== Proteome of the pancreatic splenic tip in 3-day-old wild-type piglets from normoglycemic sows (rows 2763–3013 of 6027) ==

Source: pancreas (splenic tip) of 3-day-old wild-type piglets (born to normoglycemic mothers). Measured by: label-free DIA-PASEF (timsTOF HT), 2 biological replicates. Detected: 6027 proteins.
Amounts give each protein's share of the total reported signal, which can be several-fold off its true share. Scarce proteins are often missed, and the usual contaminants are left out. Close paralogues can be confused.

rank	symbol	accession	description	amount (ppm)
2763	WDFY1	A0A287AXD6	WD repeat and FYVE domain containing 1	37
2764	RRAGA	F2Z5Q5	Ras-related GTP-binding protein	37
2765	SERPINI1	A0A5G2QE31	Serpin family I member 1	37
2766	YIPF4	A0A287ATL1	Protein YIPF	37
2767	SARM1	I3L5V6	NAD(+) hydrolase SARM1	37
2768	ASRGL1	A0A287AUX9	Isoaspartyl peptidase/L-asparaginase	37
2769	VPS4A	A0A8W4FPK0	vesicle-fusing ATPase	37
2770	GRWD1	F1RL85	Glutamate-rich WD repeat-containing protein 1	37
2771	DEGS1	I3LKA2	Sphingolipid delta(4)-desaturase DES1	37
2772	TANGO2	A0A5G2QMR1	Transport and golgi organization 2 homolog	37
2773	SCG5	P01165	Neuroendocrine protein 7B2	37
2774	CRELD1	A0A8W4FJ22	protein disulfide-isomerase	37
2775	TBCE	A0A5G2QE05	Tubulin-specific chaperone E	37
2776	PNPO	A0A287BB89	pyridoxal 5'-phosphate synthase	37
2777	GPX3	A0A287AIJ3	glutathione peroxidase	37
2778	BOP1	A0A8W4FDV0	Ribosome biogenesis protein BOP1	37
2779	MCEE	A1XQS7	Methylmalonyl-CoA epimerase	37
2780	KLC3	A0A287AZI0	Kinesin light chain	37
2781	SNTB2	I3LDU9	Syntrophin beta 2	37
2782	ECHDC3	F1RUP0	Enoyl-CoA hydratase domain-containing protein 3, mitochondrial	37
2783	MRPL37	A0A287BIV6	Large ribosomal subunit protein mL37	37
2784	SMC2	A0A8D0PN97	Structural maintenance of chromosomes 2	37
2785	PCSK1N	A0A5G2R3T8	Proprotein convertase subtilisin/kexin type 1 inhibitor	37
2786	ICA1	A0A286ZR48	Islet cell autoantigen 1	37
2787	RIPK1	A0A287BRT1	Receptor interacting serine/threonine kinase 1	37
2788	LOC110258087	A0A8W4F904	alpha-1,2-Mannosidase	37
2789	MRRF	F1SLQ7	Mitochondrial ribosome recycling factor	37
2790	TMX3	A0A4X1TWN6	protein disulfide-isomerase	37
2791	STAT2	O02799	Signal transducer and activator of transcription 2	37
2792	DNAJC1	I3L6W6	DnaJ heat shock protein family (Hsp40) member C1	37
2793	NELFB	A0A287BM68	Negative elongation factor complex member B	37
2794	LMF1	A0A287A8C9	Lipase maturation factor	37
2795	CDC42EP1	A0A480P3R5	CDC42 effector protein 1	37
2796	UBE3C	F1SHV8	HECT-type E3 ubiquitin transferase	37
2797	FKBP15	A0A5G2QLL8	peptidylprolyl isomerase	37
2798	PLOD3	A0A8D1P4F3	procollagen-lysine 5-dioxygenase	37
2799	GMFB	I3L5V7	Glia maturation factor	36
2800	VWA1	A0A287BKP9	von Willebrand factor A domain-containing protein 1	36
2801	SPAG9	A0A286ZRZ7	Sperm associated antigen 9	36
2802	TXNDC11	F1RL25	Thioredoxin domain containing 11	36
2803	LAD1	A0A287BSQ4	Ladinin 1	36
2804	TAPBP	A0A8D1NLX3	Tapasin	36
2805	POLR1A	F1SVC3	DNA-directed RNA polymerase subunit	36
2806	CD63	F1SPK8	Tetraspanin	36
2807	MT-ATP6	Q35915	ATP synthase F(0) complex subunit a	36
2808	NCOR2	F1RFN3	Nuclear receptor corepressor 2	36
2809	GRB2	B6E241	Growth factor receptor bound protein 2	36
2810	DIS3L2	A0A481B3I1	DIS3-like exonuclease 2	36
2811	SMC4	A0A4X1VG91	Structural maintenance of chromosomes protein	36
2812	SARAF	A0A287AGS1	Store-operated calcium entry-associated regulatory factor	36
2813	ACACA	A0A287BBE6	Acetyl-CoA carboxylase 1	36
2814	RPA3	A0A4X1TNF0	Replication protein A3	36
2815	GTF2F2	A0A4X1SER4	General transcription factor IIF subunit 2	36
2816	NOC2L	A0A287A6S6	NOC2 like nucleolar associated transcriptional repressor	36
2817	SMARCD2	A0A5G2R573	SWI/SNF related, matrix associated, actin dependent regulator of chromatin, subfamily d, member 2	36
2818	ALDH4A1	A0A8W4F721	Delta-1-pyrroline-5-carboxylate dehydrogenase, mitochondrial	36
2819	CCDC22	A0A286ZPM3	Coiled-coil domain-containing protein 22	36
2820	NELFE	A0A5G2QQJ2	Negative elongation factor E	36
2821	GOSR1	A0A4X1U194	Golgi SNAP receptor complex member 1	36
2822	BROX	A0A8D1IBJ9	BRO1 domain-containing protein BROX	36
2823	LAMB2	A0A287AWV5	Laminin subunit beta-2	36
2824	PTGIS	F1SBE5	Prostacyclin synthase	36
2825	SGSM3	A0A5G2QGE4	RUN and TBC1 domain-containing protein 3	36
2826	LZTFL1	A0A4X1T8S2	Leucine zipper transcription factor-like protein 1	36
2827	JAK1	A0A286ZLI2	Tyrosine-protein kinase	36
2828	RPL26	I3L7Y1	Large ribosomal subunit protein uL24	36
2829	BLVRA	A0A287BM94	Biliverdin reductase A	36
2830	BRK1	F2Z5S6	BRICK1 subunit of SCAR/WAVE actin nucleating complex	36
2831	NABP2	F1SLZ8	Nucleic acid binding protein 2	36
2832	A0A8W4FE04	A0A8W4FE04	SAP domain-containing protein	36
2833	CNOT2	A0A286ZPB3	CCR4-NOT transcription complex subunit 2	36
2834	LOC100739365	A0A4X1VGR1	Nipsnap homolog 3B	36
2835	SPART	I3LMW6	Spartin	36
2836	A0A287AY31	A0A287AY31	Uncharacterized protein	36
2837	DDX3X	A0A5G2QCV6	RNA helicase	36
2838	UBE3A	A0A4X1UEY4	Ubiquitin-protein ligase E3A	36
2839	SCAMP4	A0A5G2RAH0	Secretory carrier-associated membrane protein	36
2840	MAVS	A0A5K1V3V4	Mitochondrial antiviral signaling protein	36
2841	RBMS1	A0A5G2QGY5	RNA binding motif single stranded interacting protein 1	36
2842	ADCY3	F1SDL2	Adenylate cyclase 3	36
2843	ENY2	A0A4X1TFA2	Transcription and mRNA export factor ENY2	36
2844	USP8	A0A8W4FDZ2	ubiquitinyl hydrolase 1	36
2845	FTO	A0A287ASP9	Alpha-ketoglutarate-dependent dioxygenase FTO	36
2846	RNF20	A0A4X1VEK1	E3 ubiquitin protein ligase	36
2847	RBM17	F1RUL1	Splicing factor 45	36
2848	CTSL	Q28944	Procathepsin L	36
2849	PTPN2	A0A287BNZ9	Tyrosine-protein phosphatase non-receptor type	36
2850	PNKP	A0A5G2QGK2	Polynucleotide kinase 3'-phosphatase	36
2851	ADA	A0A5G2QU98	Adenosine deaminase	36
2852	KIAA2013	A0A5G2Q8X8	KIAA2013	36
2853	NUFIP2	A0A287BDA1	Nuclear FMR1 interacting protein 2	36
2854	SNRPB2	Q06A96	U1 small nuclear ribonucleoprotein A	36
2855	GCLM	A0A287AA47	GCS light chain	36
2856	PHLDB2	I3LQP2	Pleckstrin homology like domain family B member 2	36
2857	SNX18	A0A286ZLS9	Sorting nexin 18	35
2858	PBK	F1RJR9	Lymphokine-activated killer T-cell-originated protein kinase isoform X1	35
2859	DLG1	A0A287B7H2	Disks large homolog 1	35
2860	HSPA14	A0A287AKR7	Heat shock protein family A (Hsp70) member 14	35
2861	SYAP1	A0A287AX76	Synapse-associated protein 1	35
2862	AGFG1	A0A287AI24	ArfGAP with FG repeats 1	35
2863	SEC11A	A0A4X1UK39	Signal peptidase complex catalytic subunit SEC11	35
2864	PFKP	F1RX49	ATP-dependent 6-phosphofructokinase	35
2865	ENG	P37176	Endoglin	35
2866	CADM1	A0A287AS83	Cell adhesion molecule 1	35
2867	MGST3	Q2EN77	Microsomal glutathione S-transferase 3	35
2868	ARSD	A0A5G2RLN9	Arylsulfatase D	35
2869	C4A	A0A5G2QCL1	Complement C4A (Rodgers blood group)	35
2870	NUP205	A0A287AGD7	Nucleoporin 205	35
2871	CAB39	F1SMX5	Calcium-binding protein 39	35
2872	GOLIM4	A0A287ALS5	Golgi integral membrane protein 4	35
2873	AKAP9	F1S317	A-kinase anchoring protein 9	35
2874	PPM1L	A0A5G2R562	Protein phosphatase, Mg2+/Mn2+ dependent 1L	35
2875	CTPS1	F1SF78	CTP synthase	35
2876	WASF2	A0A5K1VSC0	Wiskott-Aldrich syndrome protein family member	35
2877	GPD2	A0A286ZKW5	Glycerol-3-phosphate dehydrogenase	35
2878	NQO2	A0A287AQM9	N-ribosyldihydronicotinamide:quinone reductase 2	35
2879	SMYD5	A0A4X1W953	Histone-lysine N-trimethyltransferase SMYD5	35
2880	PDE12	F1SGK9	Phosphodiesterase 12	35
2881	LTF	Q6YT39	Lactotransferrin	35
2882	ACTR10	I3LHK5	Actin-related protein 10	35
2883	EMC8	A0A5G2R2S6	ER membrane protein complex subunit 8	35
2884	CDC42BPB	A0A287AEG0	non-specific serine/threonine protein kinase	35
2885	MAPK13	A0A287A819	Mitogen-activated protein kinase 13	35
2886	ASCC3	A0A287AF88	Activating signal cointegrator 1 complex subunit 3	35
2887	DDX56	A0A5G2QFI6	RNA helicase	35
2888	A0A287B798	A0A287B798	non-specific serine/threonine protein kinase	35
2889	BPTF	A0A8W4FAE6	Bromodomain PHD finger transcription factor	35
2890	BPNT2	F1RT67	Golgi-resident adenosine 3',5'-bisphosphate 3'-phosphatase	35
2891	OLFML1	A0A286ZY90	Olfactomedin-like domain-containing protein	35
2892	KIF5C	A0A480PZV2	Kinesin-like protein	35
2893	UQCC2	A0A287B747	Mitochondrial nucleoid factor 1	35
2894	DUSP28	I3L5M7	Dual specificity phosphatase 28	35
2895	COMMD9	A0A5G2QQT4	COMM domain containing 9	35
2896	PTCD3	A0A5G2QDI2	Small ribosomal subunit protein mS39	35
2897	PPP4R2	A0A287AZP4	Protein phosphatase 4 regulatory subunit 2	35
2898	NR3C1	A0A287AR79	Glucocorticoid receptor	35
2899	PUS10	F1SQM1	tRNA pseudouridine(55) synthase	35
2900	MPHOSPH8	A0A287ADG4	M-phase phosphoprotein 8	35
2901	EEA1	A0A5G2RJ76	Early endosome antigen 1	35
2902	ATXN2L	A0A287AV57	Ataxin 2 like	35
2903	FABP3	O02772	Fatty acid-binding protein, heart	35
2904	SMARCB1	F2Z4X9	SWI/SNF related, matrix associated, actin dependent regulator of chromatin, subfamily b, member 1	35
2905	NAGLU	A0A5G2QHV1	N-acetyl-alpha-glucosaminidase	35
2906	SLC25A24	F6Q4L6	Solute carrier family 25 member 24	35
2907	AQR	A0A4X1UIY4	RNA helicase aquarius	35
2908	CDKAL1	A0A8D0R6F4	tRNA-t(6)A37 methylthiotransferase	35
2909	ATP9A	K7GQ24	Phospholipid-transporting ATPase	35
2910	NAPG	A0A480V3Z2	Gamma-soluble NSF attachment protein	35
2911	NT5DC2	F1SIV9	5'-nucleotidase domain containing 2	35
2912	GET4	A0A5G2QEV8	Guided entry of tail-anchored proteins factor 4	35
2913	CD209	B3FVQ2	CD209	35
2914	OS9	A0A287A8P0	Endoplasmic reticulum lectin	35
2915	MTX2	A0A5G2RKU5	Metaxin 2	35
2916	COX20	A0A287A189	Cytochrome c oxidase assembly protein COX20, mitochondrial	35
2917	NAMPT	Q52I78	Nicotinamide phosphoribosyltransferase	35
2918	TNS1	A0A5G2R986	Tensin 1	35
2919	AGAP1	F1SM13	ArfGAP with GTPase domain, ankyrin repeat and PH domain 1	35
2920	COQ5	F1RJK0	2-methoxy-6-polyprenyl-1,4-benzoquinol methylase, mitochondrial	35
2921	CNN2	Q08094	Calponin-2	35
2922	VTI1B	A0A4X1U8E2	Vesicle transport through interaction with t-SNAREs 1B	34
2923	CPM	I3LTE1	Carboxypeptidase M	34
2924	ARHGAP17	A0A286ZZA8	Rho GTPase activating protein 17	34
2925	GSKIP	A0A481B832	GSK3-beta interaction protein	34
2926	GJB1	F1RSW9	Gap junction protein	34
2927	PDE4DIP	A0A287ATK0	Phosphodiesterase 4D interacting protein	34
2928	ENAH	A0A5G2QNU8	ENAH actin regulator	34
2929	GOLGA7	A0A4X1U746	Golgin subfamily A member 7	34
2930	VPS16	A0A287A9L5	Vacuolar protein sorting-associated protein 16 homolog	34
2931	ROCK2	M3TYT0	Rho-associated protein kinase 2	34
2932	RPS27	A0A4X1W2B6	40S ribosomal protein S27	34
2933	PTGS1	A0A287ANF9	Prostaglandin G/H synthase 1	34
2934	CUL9	I3LD80	Cullin 9	34
2935	TRIP11	A0A287A2D7	Thyroid hormone receptor interactor 11	34
2936	TSR1	A0A287B893	Pre-rRNA-processing protein TSR1 homolog	34
2937	CRNKL1	A0A287AHU4	Crooked neck pre-mRNA splicing factor 1	34
2938	HIP1R	F1REX8	Huntingtin interacting protein 1 related	34
2939	LOC110255332	A0A8W4FBB8	Acyl-coenzyme A thioesterase 4	34
2940	ARFGEF1	K7GSM4	ADP ribosylation factor guanine nucleotide exchange factor 1	34
2941	ACAD10	F1RL48	Acyl-CoA dehydrogenase family member 10	34
2942	KIF21A	A0A287AI15	Kinesin family member 21A	34
2943	SLC11A2	A0A286ZVW1	Solute carrier family 11 member 2	34
2944	PDS5A	A0A287BMZ8	PDS5 cohesin associated factor A	34
2945	WBP2	A0A5G2RCN8	WW domain binding protein 2	34
2946	A0A287A4Q2	A0A287A4Q2	Uncharacterized protein	34
2947	NRCAM	A0A287BHG0	Neuronal cell adhesion molecule	34
2948	SLA-DQA1	Q7YQ94	MHC class II antigen	34
2949	SEPHS1	A0A286ZVF7	Selenide, water dikinase 1	34
2950	OPTN	Q7YS99	Optineurin	34
2951	ZNF598	I3LHA7	Zinc finger protein 598, E3 ubiquitin ligase	34
2952	A0A8W4FIZ4	A0A8W4FIZ4	Envelope glycoprotein	34
2953	CMC2	A0A4X1SXY7	COX assembly mitochondrial protein	34
2954	ST3GAL1	Q02745	CMP-N-acetylneuraminate-beta-galactosamide-alpha-2,3-sialyltransferase 1	34
2955	PDLIM7	A0A8W4FLI0	PDZ and LIM domain protein 7	34
2956	CTNNBL1	A0A287BQI0	Catenin beta like 1	34
2957	MYO18A	A0A286ZVX4	Myosin XVIIIA	34
2958	MBLAC1	A0A5G2R1J3	Metallo-beta-lactamase domain-containing protein 1	34
2959	MRPL23	A0A480JJI1	Large ribosomal subunit protein uL23m	34
2960	BAG1	A0A5G2R6S9	BAG family molecular chaperone regulator 1	34
2961	BANF1	F1RU33	Barrier-to-autointegration factor	34
2962	LRATD2	F1RRR7	LRAT domain containing 2	34
2963	TMEM231	F1S455	Transmembrane protein 231	34
2964	SCARB2	A0A5G2QEC5	Scavenger receptor class B member 2	34
2965	PRTFDC1	A0A8W4FGJ3	Hypoxanthine phosphoribosyltransferase	34
2966	LCLAT1	A0A286ZLY2	Lysocardiolipin acyltransferase 1	34
2967	LAMA4	F1RZM4	Laminin subunit alpha 4	34
2968	RTKN	A0A287BF14	Rhotekin	34
2969	NRAS	Q2MJK3	GTPase NRas	34
2970	TLE1	A0A287AMQ0	TLE family member 1, transcriptional corepressor	34
2971	PCMT1	P80895	Protein-L-isoaspartate(D-aspartate) O-methyltransferase	34
2972	STUB1	A0A287BGG6	E3 ubiquitin-protein ligase CHIP	34
2973	NHSL3	A0A5G2QAG4	NHS like 3	34
2974	ZMPSTE24	A0A287AL47	CAAX prenyl protease	34
2975	EXOC1	A0A286ZI44	Exocyst complex component 1	34
2976	RTCA	F1S564	RNA 3'-terminal phosphate cyclase	34
2977	ST14	A0A287AP26	ST14 transmembrane serine protease matriptase	34
2978	LYAR	F1S5G4	Ly1 antibody reactive	33
2979	SS18	A0A286ZM63	SS18 subunit of BAF chromatin remodeling complex	33
2980	COG6	A0A286ZL68	Conserved oligomeric Golgi complex subunit 6	33
2981	NAGK	A0A480KE10	N-acetyl-D-glucosamine kinase	33
2982	RAB19	A0A8D0JFN3	RAB19, member RAS onco family	33
2983	RPRD2	A0A287B756	Regulation of nuclear pre-mRNA domain containing 2	33
2984	THBS1	F1SS26	Thrombospondin 1	33
2985	HPF1	A0A287BBV0	Histone PARylation factor 1	33
2986	PQBP1	G3FP13	Polyglutamine-binding protein 1	33
2987	S100A16	F2Z5M4	Protein S100	33
2988	MIPEP	A0A5G2RCT6	Mitochondrial intermediate peptidase	33
2989	CFI	A0A287AQ20	Complement factor I	33
2990	MAN2B1	F1SEY1	Alpha-mannosidase	33
2991	CUL1	A0A4X1UR52	Cullin 1	33
2992	MVK	F1RIS8	Mevalonate kinase	33
2993	UROS	A0A286ZT98	uroporphyrinogen-III synthase	33
2994	EPHB2	A0A8D0X6D4	receptor protein-tyrosine kinase	33
2995	JMJD6	A0A5G2QPW8	Bifunctional arginine demethylase and lysyl-hydroxylase JMJD6	33
2996	MAD1L1	A0A287A3Z0	Mitotic arrest deficient 1 like 1	33
2997	A0A480RQR3	A0A480RQR3	arylamine N-acetyltransferase	33
2998	WDR12	F1SHE8	Ribosome biogenesis protein WDR12	33
2999	GLMN	K7GMY4	Glomulin, FKBP associated protein	33
3000	ADAR	A0A5G2QXI1	Adenosine deaminase RNA specific	33
3001	USP24	I3LGC6	Ubiquitin specific peptidase 24	33
3002	ASH2L	A0A4X1VQD7	ASH2 like, histone lysine methyltransferase complex subunit	33
3003	SRBD1	A0A287AEY1	S1 RNA binding domain 1	33
3004	LOC100624700	A0A8D0PRY3	UDP-glucuronosyltransferase	33
3005	MCMBP	F1S413	Mini-chromosome maintenance complex-binding protein	33
3006	EMC7	A0A287BHS7	Endoplasmic reticulum membrane protein complex subunit 7	33
3007	MAIP1	A0A286ZYM2	Matrix AAA peptidase interacting protein 1	33
3008	CUL2	A0A5G2R828	Cullin 2	33
3009	NOL7	A0A286ZTF6	Nucleolar protein 7	33
3010	GPD1	A0A4X1WCQ0	Glycerol-3-phosphate dehydrogenase	33
3011	PRP4K	F1RWZ2	Serine/threonine-protein kinase PRP4 homolog	33
3012	MRPS18B	Q767K8	Small ribosomal subunit protein mS40	33
3013	GBA1	Q70KH2	Lysosomal acid glucosylceramidase	33